## CCT8 (T-complex protein 1 subunit theta) in Bos taurus

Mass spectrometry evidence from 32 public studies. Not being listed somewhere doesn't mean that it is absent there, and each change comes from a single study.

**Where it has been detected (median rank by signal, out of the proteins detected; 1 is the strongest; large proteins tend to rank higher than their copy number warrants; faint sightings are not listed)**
cumulus cells	no. 17 of 2100 (1 study)
MDBK cells	no. 53 of 3100 (1 study)
MDBK cells (Bos taurus with Caprine alphaherpesvirus 1)	no. 61 of 3100 (1 study)
arcuate nucleus	no. 80 of 4300 (1 study)
rumen epithelium	no. 100 of 3000 (1 study)
8-12 cell embryo	no. 76 of 1600 (1 study)
myoblasts	no. 130 of 4800 (1 study)
blastocyst	no. 98 of 2200 (2 studies, 86 to 110)
4-6 cell embryo	no. 100 of 1600 (1 study)
endometrial epithelial cells	no. 110 of 1700 (1 study)
anterior pituitary	no. 160 of 3800 (1 study)
granulosa cells	no. 180 of 4100 (1 study)
testis	no. 210 of 4400 (1 study)
embryo	no. 130 of 1700 (1 study)
corpus luteum	no. 130 of 1700 (1 study)
kidney	no. 250 of 5200 (1 study)
oocytes	no. 110 of 700 (2 studies, 70 to 160)
peripheral blood lymphocytes	no. 200 of 1900 (1 study)
soft palate epithelial cells (Bos taurus with Foot-and-mouth disease virus)	no. 380 of 2400 (1 study)
sperm	no. 330 of 1700 (3 studies, 250 to 510)
cerebral cortex	no. 300 of 1200 (1 study)
submandibular gland	no. 640 of 3100 (1 study)
milk somatic cells	no. 450 of 1500 (1 study)
skeletal muscle	no. 500 of 940 (1 study)

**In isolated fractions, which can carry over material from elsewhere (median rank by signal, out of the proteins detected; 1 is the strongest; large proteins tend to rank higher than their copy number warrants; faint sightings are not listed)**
BL20 cells, extracellular vesicles (Bos taurus with Theileria annulata)	no. 31 of 810 (1 study)
lens cortex, insoluble fraction	no. 110 of 1200 (1 study)
seminal plasma, extracellular vesicles	no. 170 of 1800 (1 study)
fetal bovine serum, small extracellular vesicles	no. 160 of 800 (1 study)
ovarian medulla, decellularized extracellular matrix	no. 290 of 2200 (1 study)
liver, membranes	no. 200 of 1000 (1 study)
oviduct, decellularized extracellular matrix	no. 320 of 2500 (1 study)
ovarian cortex, decellularized extracellular matrix	no. 290 of 1900 (1 study)
endometrium, decellularized extracellular matrix	no. 350 of 1900 (1 study)
lens cortex, soluble fraction	no. 210 of 710 (1 study)
uterine fluid, extracellular vesicles	no. 520 of 2100 (1 study)
rod outer segments, membranes	no. 870 of 2900 (1 study)

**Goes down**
conventional differentiation medium vs undifferentiated myoblasts in myoblast medium, in primary bovine myoblast lines derived from skeletal muscle and expanded in culture: 1.7-fold (n=2)